**CS26 (S-sulfo-L-cysteine synthase (O-acetyl-L-serine-dependent), chloroplastic) in Arabidopsis thaliana**

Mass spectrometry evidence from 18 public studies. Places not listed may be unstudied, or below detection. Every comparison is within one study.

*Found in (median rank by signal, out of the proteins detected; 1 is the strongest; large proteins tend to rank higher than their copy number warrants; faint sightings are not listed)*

• whole plant — no. 2600 of 4900 (3 studies, 1900 to 4700)
• seedling — no. 2600 of 5000 (10 studies, middle half 2300 to 2800)
• shoot — no. 2700 of 4800 (2 studies, 2200 to 3100)

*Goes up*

• imbibed (48 h) vs after-ripened seeds, monosomal fraction [seeds of Arabidopsis thaliana accession Col-0]: 4-fold (n=3)
• clpc1 mutant vs wild type [seedlings of Arabidopsis thaliana Col-0]: 2.9-fold (n=3)
• gun1-101 clpc1 double mutant (20 days) vs wild type (11 days) [seedlings of Arabidopsis thaliana Col-0]: 2.8-fold (n=3)
• 72 h white light vs 0 h (etiolated) [whole seedlings of Arabidopsis thaliana Col-0 grown 3 days in the dark]: 1.7-fold (n=3)
• bpg2-2 mutant vs wild type [3-day-old Arabidopsis thaliana seedlings]: 3.5-fold (n=3)

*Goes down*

• pNHP1 line vs wild type [leaves of 28-day-old Arabidopsis thaliana plants]: 1.6-fold (n=3)
• pNHP2 line vs wild type [leaves of 28-day-old Arabidopsis thaliana plants]: 2.1-fold (n=3)
• 150 mM NaCl for 2 days vs untreated, in Col-0 [seedlings of Arabidopsis thaliana Col-0]: 1.8-fold (n=3)
• carbon starvation vs control with carbon [Arabidopsis thaliana Col-0 plants]: 1.7-fold (n=4)
• nitrogen starvation vs control with nitrogen [Arabidopsis thaliana Col-0 plants]: 6.1-fold (n=4)
• carbon starvation vs control with carbon, in atg5 knockout [Arabidopsis thaliana plants]: 3.3-fold (n=4)
• nitrogen starvation vs control with nitrogen, in atg5 knockout [Arabidopsis thaliana plants]: 11-fold (n=4); this study has 4 more such comparisons

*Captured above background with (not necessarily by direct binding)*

• ACINUS-VENUS-TurboID pull-down vs YFP-TurboID control pull-down [anti-GFP pull-downs from nucleus-enriched extracts of 10-day-old Arabidopsis thaliana seedlings]: quantified only in ACINUS bait (n=3)